**Sus scrofa ADIRF – Adipogenesis regulatory factor**

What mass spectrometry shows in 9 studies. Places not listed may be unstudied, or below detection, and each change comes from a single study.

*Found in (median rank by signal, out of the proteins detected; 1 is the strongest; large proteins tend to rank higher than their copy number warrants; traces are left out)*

  lung [#68 of 2800 (2 studies, 66 to 69)]
  pancreatic ductal organoids [#530 of 8300 (1 study)]
  lung lower lobe [#410 of 3200 (1 study)]
  lung upper lobe [#420 of 2900 (1 study)]
  lung [#1700 of 4200 (2 studies, 730 to 2700)]
  fermented sausage (Sus scrofa with Lactococcus lactis) [#1200 of 1900 (1 study)]
  longissimus dorsi muscle [#2400 of 5100 (1 study)]
  anterior pituitary cells [#2800 of 6400 (1 study)]